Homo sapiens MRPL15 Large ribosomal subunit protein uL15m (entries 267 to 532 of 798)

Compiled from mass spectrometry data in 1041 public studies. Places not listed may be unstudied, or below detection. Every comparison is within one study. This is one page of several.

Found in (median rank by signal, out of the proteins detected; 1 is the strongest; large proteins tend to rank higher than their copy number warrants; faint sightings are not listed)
ME-1 cells; #1900 of 5800 (1 study)
A2780 cells; #2100 of 7300 (3 studies, 2000 to 2500)
cancer cell lines; #2100 of 6900 (2 studies, 1700 to 2500)
jejunal enterocytes; #1900 of 6200 (1 study)
OMM2.3 cells; #1400 of 3300 (1 study)
U937 cells; #1900 of 5800 (5 studies, 1700 to 2500)
low-grade serous ovarian cancer cells; #1500 of 3400 (1 study)
leukemic stem/progenitor cells; #2200 of 7800 (1 study)
KM12L4a cells; #1900 of 5600 (1 study)
HAP1 cells; #2100 of 7100 (11 studies, middle half 1900 to 3400)
iPSC-derived neural cells; #2300 of 8300 (1 study)
HEK293T cells; #1900 of 5600 (37 studies, middle half 1700 to 2200)
Flp-In T-REx 293 cells; #2300 of 8300 (1 study)
SW1990 cells; #2100 of 7000 (1 study)
HMy2.C1R cells; #2200 of 7700 (1 study)
MO3.13 cells; #1300 of 2400 (2 studies, 1100 to 1400)
colon organoids; #1900 of 5400 (2 studies, 1700 to 2000)
JeKo-1 cells; #1900 of 5500 (1 study)
MIA PaCa-2 cells; #1900 of 5600 (10 studies, middle half 1400 to 2100)
SD-1 cells; #1900 of 5700 (1 study)
left atrium; #1900 of 5300 (1 study)
heart left ventricle; #1900 of 5500 (3 studies, 1500 to 2100)
A375R cells; #1900 of 5600 (1 study)
THP-1 cells; #1800 of 5100 (15 studies, middle half 1500 to 2300)
WM-266-4 cells; #1300 of 2500 (1 study)
MRC-5 cells (Homo sapiens with Simian adenovirus Y25 with Severe acute respiratory syndrome coronavirus 2); #2000 of 5900 (1 study)
SK-OV-3 cells; #1700 of 4400 (4 studies, 1500 to 3400)
H4 neuroglioma cells; #1500 of 3500 (1 study)
HFF-1 cells; #1900 of 5400 (3 studies, 720 to 3000)
enteroids; #2100 of 6300 (1 study)
left ventricle myocardium; #1400 of 2700 (2 studies, 860 to 1900)
RPE1 cells; #1800 of 4600 (3 studies, 850 to 2100)
A549 cells (Homo sapiens with Simian adenovirus Y25 with Severe acute respiratory syndrome coronavirus 2); #2100 of 6400 (1 study)
MDA-MB-231 cells; #1800 of 5000 (28 studies, middle half 1500 to 2400)
DKFZ-BT66 cells; #2000 of 5700 (1 study)
MelJuSo cells; #1900 of 5000 (2 studies, 1800 to 1900)
KG-1 cells; #2000 of 6000 (1 study)
MRC-5 cells; #2000 of 5900 (1 study)
medulloblastoma; #2300 of 7700 (2 studies, 1600 to 3000)
SCC13 cells; #1700 of 4400 (1 study)
NB4 cells; #1800 of 4900 (2 studies, 1400 to 2300)
A549-ACE2 cells (Homo sapiens with Severe acute respiratory syndrome-related coronavirus); #2000 of 5700 (1 study)
iPSC-derived dopaminergic neurons; #2500 of 8800 (1 study)
adrenal gland; #2100 of 6300 (3 studies, 1500 to 3600)
CuFi-5 cells; #1600 of 3700 (1 study)
cardiac organoids; #1900 of 5200 (2 studies, 1100 to 2800)
intestinal organoid monolayers (Homo sapiens with microbial community); #2100 of 6300 (1 study)
pluripotent stem cells; #2000 of 5600 (1 study)
A549-ACE2 cells (Homo sapiens with Severe acute respiratory syndrome coronavirus 2); #2000 of 5700 (3 studies, 1900 to 2100)
H1975 cells; #1500 of 3000 (1 study)
HaCaT cells; #1900 of 4900 (6 studies, 940 to 2900)
HFF-1 cells (Homo sapiens with Human betaherpesvirus 5); #1900 of 5100 (1 study)
HepAD38 cells; #1800 of 4400 (1 study)
MDA-MB-415 cells; #1700 of 4000 (1 study)
1BR3-hTERT cells; #2300 of 7400 (1 study)
SKM-1 cells; #2100 of 6000 (1 study)
T24 cells; #2000 of 5700 (3 studies, 830 to 2200)
jejunal enteroids; #2200 of 6700 (1 study)
jejunal mucosa; #2200 of 6400 (1 study)
EA.hy926 cells; #2400 of 7900 (2 studies, 2100 to 2700)
A549-ACE2 cells; #2100 of 5700 (3 studies, 2000 to 2100)
K562 cells; #2100 of 6000 (22 studies, middle half 1900 to 2600)
urothelial cells; #2400 of 7500 (1 study)
retinal pigment epithelium; #2300 of 7100 (1 study)
A375 cells; #2100 of 6000 (13 studies, middle half 1900 to 2400)
ACHN cells; #1600 of 3400 (1 study)
brain microvascular endothelial cells; #2000 of 5100 (4 studies, 1900 to 2300)
glioblastoma stem cells; #1500 of 2900 (2 studies, 980 to 2000)
bile duct; #1900 of 4600 (1 study)
pancreatic stellate cells; #1800 of 4200 (1 study)
CD34+ hematopoietic stem/progenitor cells; #2300 of 7000 (1 study)
EOL-1 cells; #2100 of 5900 (1 study)
SKOV3-IP1 cells; #2200 of 6300 (1 study)
SIG-M5 cells; #2100 of 5800 (1 study)
tumor; #2200 of 6200 (1 study)
RCC4 cells; #2200 of 6300 (1 study)
WaGa cells (Homo sapiens with Merkel cell polyomavirus); #1800 of 4200 (1 study)
HD-MB03 cells; #1800 of 4300 (2 studies, 1500 to 2200)
Mast97 cells; #2600 of 8700 (1 study)
iPSC-derived microglia; #2300 of 6700 (2 studies, 1700 to 2900)
urothelial cells (Homo sapiens with BK polyomavirus); #2400 of 7500 (1 study)
ECRF24 cells; #1600 of 3300 (1 study)
neuroblastoma cells; #1700 of 3800 (1 study)
LNCaP-abl cells; #1200 of 1900 (1 study)
BT-549 cells; #2300 of 7000 (3 studies, 2100 to 2600)
AC16 cells; #2200 of 6500 (2 studies, 1300 to 3200)
MAST109 cells; #2600 of 8700 (1 study)
THP-1 macrophages; #2000 of 5200 (6 studies, 190 to 2300)
IMR-32 cells; #1600 of 3200 (1 study)
SW480 and SW620 cells; #1700 of 3700 (1 study)
PL45 cells; #1400 of 2500 (1 study)
SK-MEL-239 cells; #1900 of 4700 (1 study)
AML cells; #2100 of 5800 (4 studies, 1500 to 2900)
pancreas; #2200 of 6200 (3 studies, 800 to 2500)
hepatocyte-like cells; #1600 of 3300 (1 study)
CHLA-266 cells; #1500 of 2700 (1 study)
NCI-H2030 cells; #2100 of 5600 (2 studies, 1800 to 2400)
interventricular septum; #2100 of 5400 (1 study)
amniotic fluid cells; #1500 of 2700 (1 study)
Hs 766T cells; #1500 of 2700 (1 study)
fibroblasts (Homo sapiens with Murine respirovirus); #2400 of 7300 (1 study)
A549 cells (Homo sapiens with Severe acute respiratory syndrome coronavirus 2); #1800 of 4100 (4 studies, 890 to 3000)
BT12 cells; #1400 of 2400 (1 study)
hepatic stellate cells; #2300 of 6400 (1 study)
esophagus; #2200 of 5800 (3 studies, 1200 to 2700)
RPTEC/TERT1 cells; #1600 of 3300 (2 studies, 1600 to 1700)
dermal lymphatic endothelial cells; #1900 of 4600 (1 study)
transplanted colon organoids; #2000 of 4700 (1 study)
RS4;11 cells; #2200 of 5800 (1 study)
OPM-2 cells; #2600 of 8100 (1 study)
MFM223 and MDA-MB-231 cells; #2400 of 6900 (1 study)
liver sinusoidal endothelial cells; #2400 of 6800 (1 study)
Caki-1 cells; #1700 of 3400 (1 study)
BT40 cells; #2000 of 4600 (1 study)
kidney cortex; #2000 of 4600 (2 studies, 1800 to 2200)
PC-3 cells; #2400 of 6900 (7 studies, 1700 to 3200)
colorectal cancer organoids; #2300 of 6300 (2 studies, 2200 to 2400)
liver metastasis; #2400 of 7000 (1 study)
KG-1a cells; #2200 of 6000 (1 study)
B-ALL cells; #1200 of 1800 (1 study)
HFFF-TERT fibroblasts; #2400 of 6900 (2 studies, 2100 to 2700)
DAOY cells; #2200 of 5900 (2 studies, 2000 to 2500)
OV81.2 cells; #2500 of 7200 (1 study)
C-28/I2 cells; #1800 of 3800 (1 study)
lung; #2400 of 6700 (4 studies, 1700 to 5600)
iPSC-derived podocytes; #1700 of 3400 (1 study)
testis; #2200 of 5700 (1 study)
iPSC-derived cardiomyocyte differentiation culture; #1900 of 4400 (1 study)
intestinal epithelial cell monolayers; #2200 of 5500 (1 study)
AMO-1 cells; #1800 of 3900 (2 studies, 1100 to 2500)
SET-2 cells; #2300 of 5900 (1 study)
luminal progenitor cells; #2200 of 5800 (1 study)
skeletal muscle myotubes; #1700 of 3300 (1 study)
HFFF-TERT fibroblasts (Homo sapiens with Vaccinia virus); #2500 of 6900 (2 studies, 2100 to 2800)
iPSC-derived neuronal cells; #2600 of 7600 (1 study)
KCNR cells; #2800 of 8700 (1 study)
skeletal muscle; #2000 of 4400 (2 studies, 1800 to 2200)
kidney tubulointerstitium; #2400 of 6800 (1 study)
U2OS cells; #2100 of 5000 (19 studies, middle half 1700 to 2300)
breast tumor; #2000 of 4600 (5 studies, 720 to 2400)
MM6 cells; #2300 of 5900 (1 study)
Caki-2 cells; #1700 of 3300 (1 study)
KARPAS-45 cells; #1700 of 3400 (1 study)
HepaRG cells; #1400 of 2200 (2 studies, 1300 to 1500)
UPMD2 cells; #1700 of 3200 (1 study)
Merkel cell carcinoma xenograft tumor (Homo sapiens with Mus musculus); #3100 of 11000 (1 study)
iPSC-derived midbrain dopaminergic neurons; #2500 of 6800 (2 studies, 2200 to 2800)
trophoblast stem cells; #2200 of 5200 (2 studies, 1700 to 2600)
iPSC-derived cardiac cells; #2500 of 6800 (1 study)
HCT-15 cells; #2300 of 5900 (2 studies, 2000 to 2600)
exocrine pancreas parenchyma; #2300 of 5900 (1 study)
prostate tumor orthograft (Homo sapiens with Mus musculus); #1600 of 3000 (1 study)
SaOS-2 cells; #2500 of 7000 (1 study)
memory T cells; #2200 of 5500 (1 study)
KM12SM cells; #2500 of 6700 (1 study)
head and neck squamous cell carcinoma tumor; #2900 of 9200 (1 study)
DU145 cells; #2400 of 6200 (2 studies, 2000 to 2800)
fibroblasts (Homo sapiens with human cytomegalovirus); #2500 of 6600 (1 study)
breast cell lines; #1500 of 2300 (1 study)
iPSC-derived myoblasts; #2300 of 5700 (1 study)
peripheral blood leukocytes; #2000 of 4100 (1 study)
AGS cells; #2200 of 5300 (3 studies, 2200 to 2400)
T-ALL cells; #2100 of 4800 (2 studies, 1500 to 2800)
peripheral blood leukemia cells; #2300 of 5600 (3 studies, 2100 to 2300)
naive T cells; #2300 of 5400 (1 study)
A431/CCKBR cells; #1800 of 3500 (1 study)
H226 cells; #1700 of 3100 (1 study)
HFFF2 cells (Homo sapiens with Human betaherpesvirus 5); #2500 of 6800 (1 study)
GAMG cells; #2600 of 7000 (2 studies, 2500 to 2700)
LGG275 astrocytoma cells; #2200 of 5300 (1 study)
Ewing sarcoma xenograft tumors (Homo sapiens with Mus musculus); #2300 of 5600 (1 study)
ML-2 cells; #2400 of 5800 (1 study)
left ventricle; #2200 of 5000 (5 studies, 950 to 3800)
K029A cells; #2500 of 6600 (1 study)
patient-derived glioblastoma cells; #2000 of 4100 (1 study)
HPDE cells; #1600 of 2500 (1 study)
renal proximal tubular epithelial cells; #2700 of 7500 (1 study)
soleus muscle; #2100 of 4700 (2 studies, 1800 to 2500)
SK-HEP-1 cells; #1900 of 3600 (1 study)
MCF7 and T47D cells; #2700 of 7400 (1 study)
cultured breast cell line; #2600 of 6900 (1 study)
HFFF2 cells; #2600 of 6700 (1 study)
UT-7 cells; #2400 of 5900 (1 study)
epithelial cells; #1700 of 2900 (1 study)
dermal fibroblasts; #2400 of 5800 (6 studies, 1700 to 3900)
kidney; #1900 of 3600 (4 studies, 1500 to 2400)
renal proximal tubular epithelial cells (Homo sapiens with BK polyomavirus); #2700 of 7500 (1 study)
SUP-T1 cells; #1800 of 3100 (1 study)
OVCAR-8 cells; #2500 of 6300 (2 studies, 2100 to 2900)
OMM2.5 cells; #1800 of 3400 (1 study)
SQ20B cells; #1800 of 3200 (1 study)
CCRF-CEM cells; #1900 of 3600 (1 study)
colon mucosa; #2100 of 4200 (3 studies, 2000 to 3300)
MUTZ-3 cells; #2100 of 4200 (1 study)
NCI-H838 cells; #1800 of 3100 (1 study)
peripheral blood AML blasts; #2400 of 5500 (1 study)
pancreatic islets; #2400 of 5800 (2 studies, 2400 to 2500)
umbilical vein endothelial cells; #2500 of 5900 (3 studies, 2000 to 2900)
Ewing sarcoma cells; #2800 of 7300 (1 study)
mesangial cells; #2700 of 6800 (1 study)
pancreatic stroma; #2400 of 5300 (1 study)
OCI-AML5 cells; #2500 of 5900 (1 study)
myospheres; #1600 of 2500 (1 study)
RD cells (Homo sapiens with Enterovirus A71); #1700 of 2600 (1 study)
pancreatic duct-like organoids; #2300 of 5200 (2 studies, 2200 to 2500)
ALL-SIL cells; #1900 of 3300 (1 study)
HEL92.1.7 cells; #2500 of 5800 (1 study)
PeTa cells; #2000 of 3700 (1 study)
colon; #2200 of 4400 (6 studies, 1000 to 2900)
HSB-2 cells; #1900 of 3300 (1 study)
differentiated neural progenitor cells; #2600 of 5900 (1 study)
CD4+ CAR-T cells; #2400 of 5100 (1 study)
colorectal tumor; #2600 of 6100 (3 studies, 1600 to 2900)
MOLT-16 cells; #1900 of 3400 (1 study)
U251 cells; #2500 of 5400 (3 studies, 1400 to 3300)
SCC61 cells; #1900 of 3300 (1 study)
lung tumor; #2500 of 5700 (4 studies, 1700 to 3100)
SK-MEL-2 cells; #2700 of 6600 (1 study)
myotubes; #2000 of 3700 (2 studies, 1100 to 3000)
primary hepatocytes; #2500 of 5400 (2 studies, 2100 to 2900)
right ventricle myocardium; #1700 of 2600 (1 study)
hematopoietic stem cells; #2000 of 3500 (1 study)
adipose-derived stem cells; #1900 of 3100 (1 study)
cortical organoids; #2500 of 5500 (2 studies, 1900 to 3100)
Jurkat cells; #2800 of 6700 (12 studies, middle half 2100 to 3900)
ovarian tumor; #2900 of 7300 (3 studies, 2200 to 3500)
liver; #2500 of 5300 (9 studies, middle half 2100 to 2800)
CD34+ bone marrow cells; #2200 of 4100 (1 study)
OVSAHO cells; #2400 of 5000 (1 study)
iPS cells; #2100 of 3800 (4 studies, 2000 to 2300)
frontal cortex; #2500 of 5500 (2 studies, 2500 to 2600)
NCH82 cells; #1700 of 2600 (1 study)
osteoblasts; #2900 of 7100 (1 study)
bone marrow mesenchymal stromal cells; #2400 of 4800 (2 studies, 2100 to 2700)
AML blasts; #2600 of 5800 (2 studies, 2200 to 3000)
OE33 cells; #2300 of 4600 (2 studies, 2000 to 2700)
differentiated neurons; #2000 of 3200 (1 study)
skin fibroblasts; #2300 of 4400 (7 studies, 1700 to 4100)
QH cells; #2100 of 3500 (1 study)
induced regulatory T cells; #2100 of 3500 (1 study)
BJ-5ta cells; #2800 of 6400 (1 study)
HEL cells; #2600 of 5500 (1 study)
NCI-H1650 cells; #2000 of 3300 (1 study)
KGN cells; #2200 of 4100 (1 study)
OCI-AML2 cells; #2600 of 5200 (2 studies, 2300 to 2900)
PEER cells; #2100 of 3400 (1 study)
H460 cells; #2400 of 4800 (2 studies, 1500 to 3400)
neuroepithelial stem cells; #2000 of 3200 (1 study)
OCI-AML3 cells; #2300 of 4300 (3 studies, 1600 to 2700)
DLD-1 cells; #2300 of 4200 (8 studies, middle half 2000 to 2400)
CD8+ CAR-T cells; #2800 of 6400 (1 study)
activated CD4+ T cells; #2100 of 3400 (1 study)
LX-2 cells; #3000 of 7300 (2 studies, 2500 to 3600)
lung adenocarcinoma cells; #3000 of 7100 (2 studies, 440 to 5600)
NALM-6 cells; #3200 of 8100 (1 study)
lentoid bodies; #3400 of 8700 (1 study)
kidney organoids; #2300 of 4200 (1 study)
JSQ-3 cells; #2100 of 3300 (1 study)
PL-21 cells; #2700 of 5700 (1 study)
pelvis; #2700 of 5400 (1 study)
hepatocytes; #2600 of 5100 (3 studies, 2200 to 2700)
SNU-423 cells; #3000 of 6600 (1 study)
HGEK-16 gingival keratinocytes; #2000 of 3100 (1 study)
granulosa cells; #2100 of 3400 (1 study)
ES-2 cells; #2600 of 4800 (1 study)
OKF6/TERT1 cells; #2400 of 4100 (1 study)